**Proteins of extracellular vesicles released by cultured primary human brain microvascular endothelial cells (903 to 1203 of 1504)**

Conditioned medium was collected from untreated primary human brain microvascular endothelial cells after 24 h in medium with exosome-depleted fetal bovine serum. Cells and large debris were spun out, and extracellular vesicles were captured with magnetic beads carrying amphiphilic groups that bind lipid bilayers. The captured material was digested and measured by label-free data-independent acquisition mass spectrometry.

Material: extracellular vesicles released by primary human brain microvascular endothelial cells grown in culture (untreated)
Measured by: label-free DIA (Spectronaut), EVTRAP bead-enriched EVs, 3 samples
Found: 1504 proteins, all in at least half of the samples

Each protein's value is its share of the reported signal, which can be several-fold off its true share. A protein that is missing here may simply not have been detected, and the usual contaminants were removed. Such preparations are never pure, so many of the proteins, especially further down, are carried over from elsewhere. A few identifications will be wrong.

| Gene | Name | Abundance (ppm) | Usual location |
| --- | --- | --- | --- |
| FAM20C | Extracellular serine/threonine protein kinase FAM20C | 44 | Golgi and secreted |
| RPL23A | Large ribosomal subunit protein uL23 | 44 | cytoplasm and nucleus |
| FLII | Protein flightless-1 homolog | 44 | nucleus and cytoplasm |
| GSTM3 | Glutathione S-transferase Mu 3 | 44 | cytoplasm |
| PSMD5 | 26S proteasome non-ATPase regulatory subunit 5 | 44 |  |
| EEF1E1 | Eukaryotic translation elongation factor 1 epsilon-1 | 44 | cytoplasm and cytosol |
| DECR1 | 2,4-dienoyl-CoA reductase [(3E)-enoyl-CoA-producing], mitochondrial | 43 | mitochondrion |
| ARRB1 | Beta-arrestin-1 | 43 | cytoplasm and nucleus |
| S100A11 | Protein S100-A11 | 43 | cytoplasm and nucleus |
| BZW2 | eIF5-mimic protein 1 | 43 | cytoplasm |
| NME3 | Nucleoside diphosphate kinase 3 | 43 | mitochondrion and cytoplasm |
| PGM3 | Phosphoacetylglucosamine mutase | 43 |  |
| SPON2 | Spondin-2 | 43 | secreted and extracellular space |
| BAX | Apoptosis regulator BAX | 42 | mitochondrion and cytoplasm |
| TPD52L2 | Tumor protein D54 | 42 |  |
| PFDN6 | Prefoldin subunit 6 | 42 |  |
| PPP5C | Serine/threonine-protein phosphatase 5 | 42 | nucleus and cytoplasm |
| LAMA5 | Laminin subunit alpha-5 | 42 | secreted and extracellular space |
| PTPRK | Receptor-type tyrosine-protein phosphatase kappa | 42 | cell junction and adherens junction |
| THBS2 | Thrombospondin-2 | 42 |  |
| RPS26/RPS26P11 | Small ribosomal subunit protein eS26 | 42 | cytoplasm and cytosol |
| UBE2V1 | Ubiquitin-conjugating enzyme E2 variant 1 | 42 | nucleus |
| UBE2M | NEDD8-conjugating enzyme Ubc12 | 41 |  |
| CAPG | Macrophage-capping protein | 41 | nucleus and cytoplasm |
| RAB6A | Ras-related protein Rab-6A | 41 | Golgi and cytoplasmic vesicle |
| STRAP | Serine-threonine kinase receptor-associated protein | 41 | cytoplasm and nucleus |
| SEC24C | Protein transport protein Sec24C | 40 | cytoplasmic vesicle and copii-coated vesicle membrane |
| GCLM | Glutamate--cysteine ligase regulatory subunit | 40 |  |
| NMT1 | Glycylpeptide N-tetradecanoyltransferase 1 | 40 | cytoplasm and cytosol |
| TIMM13 | Mitochondrial import inner membrane translocase subunit Tim13 | 40 | mitochondrion |
| PRKDC | DNA-dependent protein kinase catalytic subunit | 40 | nucleus and nucleolus |
| ARF4 | ADP-ribosylation factor 4 | 40 | Golgi and membrane |
| ROBO1 | Roundabout homolog 1 | 40 | cell membrane and cell projection |
| GNPTG | N-acetylglucosamine-1-phosphotransferase subunit gamma | 40 | secreted and Golgi |
| GNPDA1 | Glucosamine-6-phosphate deaminase 1 | 40 | cytoplasm |
| CILP2 | Cartilage intermediate layer protein 2 | 39 | secreted and extracellular space |
| EXT2 | Exostosin-2 | 39 | Golgi and endoplasmic reticulum |
| GSPT1 | Eukaryotic peptide chain release factor GTP-binding subunit ERF3A | 39 |  |
| FIS1 | Mitochondrial fission 1 protein | 39 | mitochondrion and peroxisome |
| LTBP3 | Latent-transforming growth factor beta-binding protein 3 | 39 | secreted and extracellular space |
| DDOST | Dolichyl-diphosphooligosaccharide--protein glycosyltransferase 48 kDa subunit | 39 | endoplasmic reticulum |
| USO1 | General vesicular transport factor p115 | 39 | cytoplasm and cytosol |
| KPNA2 | Importin subunit alpha-1 | 39 | cytoplasm and nucleus |
| SCARB2 | Lysosome membrane protein 2 | 39 | lysosome |
| STC1 | Stanniocalcin-1 | 39 | secreted |
| TTLL12 | Tubulin--tyrosine ligase-like protein 12 | 39 | cytoplasm and midbody |
| GPS1 | COP9 signalosome complex subunit 1 | 39 | cytoplasm and nucleus |
| RPL17 | Large ribosomal subunit protein uL22 | 39 | cytoplasm |
| COPS6 | COP9 signalosome complex subunit 6 | 39 | nucleus and cytoplasm |
| PCOLCE | Procollagen C-endopeptidase enhancer 1 | 38 | secreted |
| FBLIM1 | Filamin-binding LIM protein 1 | 38 | cell junction and focal adhesion |
| ARHGAP1 | Rho GTPase-activating protein 1 | 38 | cytoplasm |
| PSMD14 | 26S proteasome non-ATPase regulatory subunit 14 | 38 |  |
| SF3B2 | Splicing factor 3B subunit 2 | 38 | nucleus |
| STC2 | Stanniocalcin-2 | 37 | secreted |
| BZW1 | eIF5-mimic protein 2 | 37 |  |
| RPL9 | Large ribosomal subunit protein uL6 | 37 | cytoplasm |
| VPS4B | Vacuolar protein sorting-associated protein 4B | 37 | late endosome membrane |
| ESM1 | Endothelial cell-specific molecule 1 | 37 | secreted |
| GLOD4 | Glyoxalase domain-containing protein 4 | 37 | mitochondrion |
| LGMN | Legumain | 37 | lysosome |
| ALDH7A1 | Alpha-aminoadipic semialdehyde dehydrogenase | 37 | cytoplasm and cytosol |
| HIP1R | Huntingtin-interacting protein 1-related protein | 37 | cytoplasm and perinuclear region |
| MANF | Mesencephalic astrocyte-derived neurotrophic factor | 36 | secreted and endoplasmic reticulum |
| RPL35A | Large ribosomal subunit protein eL33 | 36 | cytoplasm |
| PFN2 | Profilin-2 | 36 | cytoplasm and cytoskeleton |
| RPS17 | Small ribosomal subunit protein eS17 | 35 | cytoplasm and nucleus |
| RPL21 | Large ribosomal subunit protein eL21 | 35 | cytoplasm and cytosol |
| HAPLN3 | Hyaluronan and proteoglycan link protein 3 | 35 | secreted and extracellular space |
| RO60 | RNA-binding protein RO60 | 35 | cytoplasm |
| PPID | Peptidyl-prolyl cis-trans isomerase D | 35 | cytoplasm and nucleus |
| TRIM25 | E3 ubiquitin/ISG15 ligase TRIM25 | 35 | cytoplasm and stress granule |
| CNTN4 | Contactin-4 | 35 | cell membrane and secreted |
| DNAJC8 | DnaJ homolog subfamily C member 8 | 35 | nucleus |
| TSPAN3 | Tetraspanin-3 | 34 | membrane |
| MAN2A1 | Alpha-mannosidase 2 | 34 | Golgi |
| COL6A2 | Collagen alpha-2(VI) chain | 34 | secreted and extracellular space |
| NAA50 | N-alpha-acetyltransferase 50 | 34 | cytoplasm and nucleus |
| PTPN1 | Tyrosine-protein phosphatase non-receptor type 1 | 34 | endoplasmic reticulum |
| SNRNP200 | U5 small nuclear ribonucleoprotein 200 kDa helicase | 34 | nucleus |
| DDX6 | Probable ATP-dependent RNA helicase DDX6 | 34 | cytoplasm and p-body |
| COLGALT1 | Procollagen galactosyltransferase 1 | 33 | endoplasmic reticulum |
| GALNT6 | Polypeptide N-acetylgalactosaminyltransferase 6 | 33 | Golgi |
| NACA |  | 33 |  |
| UCHL5 | Ubiquitin carboxyl-terminal hydrolase isozyme L5 | 33 | cytoplasm and nucleus |
| ISOC1 | Isochorismatase domain-containing protein 1 | 33 |  |
| SUMO2 | Small ubiquitin-related modifier 2 | 33 | nucleus and pml body |
| CTSF | Cathepsin F | 33 | lysosome |
| METRNL | Meteorin-like protein | 33 | secreted |
| SNRPGP15/SNRPG | Putative small nuclear ribonucleoprotein G-like protein 15 | 33 | nucleus |
| NPTX1 | Neuronal pentraxin-1 | 33 | secreted and cytoplasmic vesicle |
| IGFBP6 | Insulin-like growth factor-binding protein 6 | 32 | secreted |
| PGM2 | Phosphopentomutase | 32 | cytoplasm and cytosol |
| CYRIB | CYFIP-related Rac1 interactor B | 32 | membrane and mitochondrion |
| VNN1 | Pantetheinase | 32 | cell membrane |
| MSTN | Growth/differentiation factor 8 | 32 | secreted |
| RNASE4 | Ribonuclease 4 | 32 | secreted |
| LARS1 | Leucine--tRNA ligase, cytoplasmic | 32 | cytoplasm |
| PHB |  | 32 |  |
| DUSP23 | Dual specificity protein phosphatase 23 | 32 | cytoplasm and cytosol |
| RPN1 | Dolichyl-diphosphooligosaccharide--protein glycosyltransferase subunit 1 | 32 | endoplasmic reticulum and melanosome |
| SNX1 | Sorting nexin-1 | 32 | endosome membrane and Golgi |
| RPL18A | Large ribosomal subunit protein eL20 | 32 | cytoplasm |
| MAP1B | Microtubule-associated protein 1B | 32 | cytoplasm and cytoskeleton |
| AKR1C3/AKR1C1/AKR1C2/… | Aldo-keto reductase family 1 member C3 | 31 | cytoplasm |
| SNX6 | Sorting nexin-6 | 31 | early endosome and early endosome membrane |
| IGFBP3 | Insulin-like growth factor-binding protein 3 | 31 | secreted and nucleus |
| LANCL1 | Glutathione S-transferase LANCL1 | 31 | cytoplasm and cell membrane |
| NAPRT | Nicotinate phosphoribosyltransferase | 31 | cytoplasm and cytosol |
| SDF4 | 45 kDa calcium-binding protein | 31 | Golgi and cytoplasm |
| IPO7 | Importin-7 | 31 | cytoplasm and nucleus |
| KTN1 | Kinectin | 31 | endoplasmic reticulum |
| FAT4 | Protocadherin Fat 4 | 31 | membrane |
| BMP6 | Bone morphogenetic protein 6 | 31 | secreted |
| IGFBP5 | Insulin-like growth factor-binding protein 5 | 31 | secreted and cytoplasm |
| FBP1 | Fructose-1,6-bisphosphatase 1 | 31 |  |
| PCYOX1L | Prenylcysteine oxidase 1-like | 31 | secreted |
| TAGLN | Transgelin | 30 | cytoplasm |
| NCSTN | Nicastrin | 30 | membrane and cytoplasmic vesicle membrane |
| PECAM1 | Platelet endothelial cell adhesion molecule | 30 | cell membrane and membrane raft |
| LAMA2 | Laminin subunit alpha-2 | 30 | secreted and extracellular space |
| UBE2D2 | Ubiquitin-conjugating enzyme E2 D2 | 30 |  |
| ARL8B | ADP-ribosylation factor-like protein 8B | 30 | late endosome membrane and lysosome |
| UMPS | Uridine 5'-monophosphate synthase | 30 |  |
| HPCAL1 | Hippocalcin-like protein 1 | 30 | membrane |
| DAZAP1 | DAZ-associated protein 1 | 30 | cytoplasm and nucleus |
| DBNL | Drebrin-like protein | 30 | cytoplasm and cytoskeleton |
| DCTN1 | Dynactin subunit 1 | 30 | cytoplasm and cytoskeleton |
| GMPPA | Mannose-1-phosphate guanylyltransferase regulatory subunit alpha | 29 | cytoplasm |
| FBLN7 | Fibulin-7 | 29 | secreted and extracellular space |
| TUBB2B | Tubulin beta-2B chain | 29 | cytoplasm and cytoskeleton |
| DARS1 | Aspartate--tRNA ligase, cytoplasmic | 29 | cytoplasm and cytosol |
| CBX3 | Chromobox protein homolog 3 | 29 | nucleus |
| SCFD1 | Sec1 family domain-containing protein 1 | 29 | cytoplasm and endoplasmic reticulum |
| SNX2 | Sorting nexin-2 | 29 | early endosome membrane and cell projection |
| RECQL | ATP-dependent DNA helicase Q1 | 29 | nucleus |
| SPR | Sepiapterin reductase | 29 | cytoplasm |
| CNRIP1 | CB1 cannabinoid receptor-interacting protein 1 | 29 |  |
| RALY | RNA-binding protein Raly | 29 | nucleus |
| EIF5 | Eukaryotic translation initiation factor 5 | 29 | cytoplasm |
| GPX4 | Phospholipid hydroperoxide glutathione peroxidase GPX4 | 29 | mitochondrion and cytoplasm |
| RAB14 | Ras-related protein Rab-14 | 28 | recycling endosome and early endosome membrane |
| MCM6 | DNA replication licensing factor MCM6 | 28 | nucleus and chromosome |
| RAP1GDS1 | Rap1 GTPase-GDP dissociation stimulator 1 | 28 | cytoplasm and cytosol |
| GRPEL1 | GrpE protein homolog 1, mitochondrial | 28 | mitochondrion |
| PCDH12 | Protocadherin-12 | 28 | cell membrane and cell junction |
| RPL26L1/RPL26 | Ribosomal protein uL24-like | 28 |  |
| VBP1 | Prefoldin subunit 3 | 28 | cytoplasm and nucleus |
| SUGT1 | Protein SGT1 homolog | 28 | cytoplasm and nucleus |
| MAN1A1 | Mannosyl-oligosaccharide 1,2-alpha-mannosidase IA | 28 | Golgi |
| NT5E | 5'-nucleotidase | 28 | cell membrane |
| PIR | Pirin | 28 | nucleus and cytoplasm |
| GFPT1 | Glutamine--fructose-6-phosphate aminotransferase [isomerizing] 1 | 27 |  |
| CLEC14A | C-type lectin domain family 14 member A | 27 | membrane |
| MBNL1 | Muscleblind-like protein 1 | 27 | nucleus and cytoplasm |
| ACOT13 | Acyl-coenzyme A thioesterase 13 | 27 | cytoplasm and cytosol |
| RPL27 | Large ribosomal subunit protein eL27 | 27 | cytoplasm and cytosol |
| CTNND1 | Catenin delta-1 | 27 | cell junction and adherens junction |
| ACTL6A | Actin-like protein 6A | 26 | nucleus |
| FAT1 | Protocadherin Fat 1 | 26 | cell membrane and nucleus |
| SIL1 | Nucleotide exchange factor SIL1 | 26 | endoplasmic reticulum |
| MAP4 | Microtubule-associated protein 4 | 26 | cytoplasm and cytoskeleton |
| PACSIN2 | Protein kinase C and casein kinase substrate in neurons protein 2 | 26 | cytoplasm and cytoskeleton |
| THRAP3 | Thyroid hormone receptor-associated protein 3 | 26 | nucleus and nucleoplasm |
| ROBO2 | Roundabout homolog 2 | 26 | membrane |
| ITGAV | Integrin alpha-V | 26 | cell membrane and cell junction |
| HGS | Hepatocyte growth factor-regulated tyrosine kinase substrate | 26 | cytoplasm and early endosome membrane |
| AKAP12 | A-kinase anchor protein 12 | 26 | cytoplasm and cell cortex |
| UPF1 | Regulator of nonsense transcripts 1 | 26 | cytoplasm and p-body |
| CAPRIN1 | Caprin-1 | 26 | cytoplasm and cytoplasmic ribonucleoprotein granule |
| MMP9 | Matrix metalloproteinase-9 | 26 | secreted and extracellular space |
| YBX1 | Y-box-binding protein 1 | 25 | cytoplasm and nucleus |
| UAP1L1 | UDP-N-acetylhexosamine pyrophosphorylase-like protein 1 | 25 |  |
| EIF3A | Eukaryotic translation initiation factor 3 subunit A | 25 | cytoplasm |
| GAS6 | Growth arrest-specific protein 6 | 25 | secreted |
| VTA1 | Vacuolar protein sorting-associated protein VTA1 homolog | 25 | cytoplasm and endosome membrane |
| ATP6V1E1 | V-type proton ATPase subunit E 1 | 25 | apical cell membrane and cytoplasmic vesicle |
| VDAC2 | Non-selective voltage-gated ion channel VDAC2 | 25 | mitochondrion and membrane |
| SH3GLB1 | Endophilin-B1 | 25 | cytoplasm and Golgi |
| EIF4H | Eukaryotic translation initiation factor 4H | 25 | cytoplasm and perinuclear region |
| RNF149 | E3 ubiquitin-protein ligase RNF149 | 25 | membrane |
| RPL7 | Large ribosomal subunit protein uL30 | 25 | cytoplasm |
| PRDX3 | Thioredoxin-dependent peroxide reductase, mitochondrial | 25 | mitochondrion and cytoplasm |
| IDH3A | Isocitrate dehydrogenase [NAD] subunit alpha, mitochondrial | 25 | mitochondrion |
| CKAP4 | Cytoskeleton-associated protein 4 | 24 | endoplasmic reticulum and cell membrane |
| PRXL2A | Peroxiredoxin-like 2A | 24 | cytoplasm and secreted |
| ENG | Endoglin | 24 | cell membrane |
| G3BP1 | Ras GTPase-activating protein-binding protein 1 | 24 | cytoplasm and cytosol |
| RAB21 | Ras-related protein Rab-21 | 24 | endoplasmic reticulum and Golgi |
| CTHRC1 | Collagen triple helix repeat-containing protein 1 | 24 | secreted and extracellular space |
| CHD4 | Chromodomain-helicase-DNA-binding protein 4 | 24 | nucleus and cytoplasm |
| MYOF | Myoferlin | 24 | cell membrane and nucleus |
| EIF3G | Eukaryotic translation initiation factor 3 subunit G | 24 | cytoplasm and nucleus |
| PHGDH | D-3-phosphoglycerate dehydrogenase | 23 |  |
| EMG1 | Ribosomal RNA small subunit methyltransferase NEP1 | 23 | nucleus and nucleolus |
| SRSF7 | Serine/arginine-rich splicing factor 7 | 23 | nucleus and cytoplasm |
| HNRNPA0 | Heterogeneous nuclear ribonucleoprotein A0 | 23 | nucleus |
| PLAA | Phospholipase A-2-activating protein | 23 | nucleus and cytoplasm |
| MCM2 | DNA replication licensing factor MCM2 | 23 | nucleus and chromosome |
| CYFIP1 | Cytoplasmic FMR1-interacting protein 1 | 23 | cytoplasm and perinuclear region |
| PCNP | PEST proteolytic signal-containing nuclear protein | 23 | nucleus |
| SERPINA10 | Protein Z-dependent protease inhibitor | 23 | secreted |
| CNN3 | Calponin-3 | 23 |  |
| _FIQVGVISWGVVDVC[Carbamidomethyl |  | 23 |  |
| FKBP2 | Peptidyl-prolyl cis-trans isomerase FKBP2 | 23 | endoplasmic reticulum |
| IST1 | IST1 homolog | 23 | cytoplasmic vesicle and cytoplasm |
| TPR | Nucleoprotein TPR | 23 | nucleus and nuclear pore complex |
| PGP | Glycerol-3-phosphate phosphatase | 22 |  |
| DPYS | Dihydropyrimidinase | 22 |  |
| BCAT1 | Branched-chain-amino-acid aminotransferase, cytosolic | 22 | cytoplasm |
| JUP | Junction plakoglobin | 22 | cell junction and adherens junction |
| HPD | 4-hydroxyphenylpyruvate dioxygenase | 22 | cytoplasm and endoplasmic reticulum |
| PABPC4 | Polyadenylate-binding protein 4 | 22 | cytoplasm |
| TFPI2 | Tissue factor pathway inhibitor 2 | 22 | secreted |
| SCP2 | Sterol carrier protein 2 | 22 | peroxisome and cytoplasm |
| CARS1 | Cysteine--tRNA ligase, cytoplasmic | 21 | cytoplasm |
| CPOX | Oxygen-dependent coproporphyrinogen-III oxidase, mitochondrial | 21 | mitochondrion |
| IGF2BP3 | Insulin-like growth factor 2 mRNA-binding protein 3 | 21 | nucleus and cytoplasm |
| H1-0 | Histone H1.0 | 21 | nucleus and chromosome |
| SRSF6 | Serine/arginine-rich splicing factor 6 | 21 | nucleus |
| PGM2L1 | Glucose 1,6-bisphosphate synthase | 21 | cytoplasm and cytosol |
| TOR1B | Torsin-1B | 21 | endoplasmic reticulum and nucleus |
| MFAP5 | Microfibrillar-associated protein 5 | 21 | secreted and extracellular space |
| MEMO1 | Protein MEMO1 | 21 |  |
| KHDRBS1 | KH domain-containing, RNA-binding, signal transduction-associated protein 1 | 21 | nucleus and cytoplasm |
| TBCB | Tubulin-folding cofactor B | 20 | cytoplasm and cytoskeleton |
| NRAS | GTPase NRas | 20 | cell membrane and Golgi |
| SMU1 | WD40 repeat-containing protein SMU1 | 20 | cytoplasm and nucleus |
| EXOSC4 | Exosome complex component RRP41 | 20 | cytoplasm and nucleus |
| PRMT5 | Protein arginine N-methyltransferase 5 | 20 | cytoplasm and nucleus |
| RPL24 | Large ribosomal subunit protein eL24 | 20 | cytoplasm |
| DYNC1LI1 | Cytoplasmic dynein 1 light intermediate chain 1 | 20 | cytoplasm and chromosome |
| HEBP1 | Heme-binding protein 1 | 20 | cytoplasm |
| RPL35 | Large ribosomal subunit protein uL29 | 20 | cytoplasm |
| GNAI2 | Guanine nucleotide-binding protein G(i) subunit alpha-2 | 20 | cytoplasm and cytoskeleton |
| TMED9 | Transmembrane emp24 domain-containing protein 9 | 20 | endoplasmic reticulum and Golgi |
| MMS19 | MMS19 nucleotide excision repair protein homolog | 20 | nucleus and cytoplasm |
| UROD | Uroporphyrinogen decarboxylase | 20 | cytoplasm and cytosol |
| CHORDC1 | Cysteine and histidine-rich domain-containing protein 1 | 20 |  |
| CPNE1 | Copine-1 | 20 | nucleus and cytoplasm |
| BRK1 | Protein BRICK1 | 20 | cytoplasm and cytoskeleton |
| EIF3L | Eukaryotic translation initiation factor 3 subunit L | 20 | cytoplasm |
| EIF3J | Eukaryotic translation initiation factor 3 subunit J | 19 | cytoplasm |
| NUDT21 | Cleavage and polyadenylation specificity factor subunit 5 | 19 | nucleus and cytoplasm |
| UNC45A | Protein unc-45 homolog A | 19 | cytoplasm and perinuclear region |
| PARVA | Alpha-parvin | 19 | cell junction and focal adhesion |
| HNRNPH3 | Heterogeneous nuclear ribonucleoprotein H3 | 19 | nucleus |
| PDCD6 | Programmed cell death protein 6 | 19 | endoplasmic reticulum and cytoplasmic vesicle |
| AAK1 | AP2-associated protein kinase 1 | 19 | cell membrane and membrane |
| UGGT1 | UDP-glucose:glycoprotein glucosyltransferase 1 | 19 | endoplasmic reticulum |
| TARDBP | TAR DNA-binding protein 43 | 19 | nucleus and cytoplasm |
| PSMB8 | Proteasome subunit beta type-8 | 19 | cytoplasm and nucleus |
| SEMA3G | Semaphorin-3G | 19 | secreted |
| FKBP1A | Peptidyl-prolyl cis-trans isomerase FKBP1A | 19 | cytoplasm and cytosol |
| DAB2 | Disabled homolog 2 | 19 | cytoplasm and cytoplasmic vesicle |
| TPT1 | Translationally-controlled tumor protein | 19 | cytoplasm |
| ADAMTS7 | A disintegrin and metalloproteinase with thrombospondin motifs 7 | 19 | secreted and extracellular space |
| PLAU | Urokinase-type plasminogen activator | 19 | secreted |
| CUL2 | Cullin-2 | 19 | nucleus |
| MTDH | Protein LYRIC | 19 | endoplasmic reticulum and nucleus |
| PLA1A | Phospholipase A1 member A | 18 | secreted |
| PTK2 | Focal adhesion kinase 1 | 18 | cell junction and focal adhesion |
| GSPT2 | Eukaryotic peptide chain release factor GTP-binding subunit ERF3B | 18 | cytoplasm |
| PODXL | Podocalyxin | 18 | apical cell membrane and cell projection |
| PAK2 | Serine/threonine-protein kinase PAK 2 | 18 | cytoplasm and nucleus |
| MINPP1 | Multiple inositol polyphosphate phosphatase 1 | 18 | endoplasmic reticulum and secreted |
| COPS2 | COP9 signalosome complex subunit 2 | 18 | cytoplasm and nucleus |
| FHL1 | Four and a half LIM domains protein 1 | 18 | cytoplasm and nucleus |
| ALDH16A1 | Aldehyde dehydrogenase family 16 member A1 | 18 |  |
| CTBP2 | C-terminal-binding protein 2 | 18 | nucleus and synapse |
| ICAM2 | Intercellular adhesion molecule 2 | 18 | membrane and cell projection |
| VDAC1 | Non-selective voltage-gated ion channel VDAC1 | 18 | mitochondrion and cell membrane |
| SEPHS1 | Selenide, water dikinase 1 | 17 | cell membrane and nucleus |
| NRBP1 | Nuclear receptor-binding protein | 17 | cytoplasm and cell cortex |
| RPL34 | Large ribosomal subunit protein eL34 | 17 | cytoplasm and cytosol |
| SEC13 | Protein SEC13 homolog | 17 | cytoplasmic vesicle and copii-coated vesicle membrane |
| KPNA1 | Importin subunit alpha-5 | 17 | cytoplasm and nucleus |
| YES1 | Tyrosine-protein kinase Yes | 17 | cell membrane and cytoplasm |
| PDHA1 | Pyruvate dehydrogenase E1 component subunit alpha, somatic form, mitochondrial | 17 | mitochondrion |
| ARL3 | ADP-ribosylation factor-like protein 3 | 17 | Golgi and cytoplasm |
| RSL1D1 | Ribosomal L1 domain-containing protein 1 | 17 | nucleus and nucleolus |
| PSAT1 | Phosphoserine aminotransferase | 17 |  |
| LAMTOR1 | Ragulator complex protein LAMTOR1 | 17 | lysosome and late endosome membrane |
| DTD1 | D-aminoacyl-tRNA deacylase 1 | 17 | nucleus and cytoplasm |
| TSTA3 |  | 16 |  |
| EIF3D | Eukaryotic translation initiation factor 3 subunit D | 16 | cytoplasm |
| EOGT | EGF domain-specific O-linked N-acetylglucosamine transferase | 16 | endoplasmic reticulum |
| CALR | Calreticulin | 16 | endoplasmic reticulum and cytoplasm |
| NASP | Nuclear autoantigenic sperm protein | 16 | cytoplasm and nucleus |
| MOB1B/MOB1A | MOB kinase activator 1B | 16 | cytoplasm and nucleus |
| MAP2K1 | Dual specificity mitogen-activated protein kinase kinase 1 | 16 | cytoplasm and cytoskeleton |
| IRGQ | Immunity-related GTPase family Q protein | 16 | lysosome and cytoplasmic vesicle |
| HNRNPUL1 | Heterogeneous nuclear ribonucleoprotein U-like protein 1 | 16 | nucleus |
| PXN | Paxillin | 16 | cytoplasm and cytoskeleton |
| ADAMTS1 | A disintegrin and metalloproteinase with thrombospondin motifs 1 | 16 | secreted and extracellular space |
| EIF5B | Eukaryotic translation initiation factor 5B | 16 | cytoplasm |
| AGL | Glycogen debranching enzyme | 16 | cytoplasm |
| MGAT5 | Alpha-1,6-mannosylglycoprotein 6-beta-N-acetylglucosaminyltransferase A | 16 | Golgi and secreted |
| ACAA2 | 3-ketoacyl-CoA thiolase, mitochondrial | 16 | mitochondrion |
| HADH | Hydroxyacyl-coenzyme A dehydrogenase, mitochondrial | 15 | mitochondrion |
| NIT2 | Omega-amidase NIT2 | 15 | cytoplasm |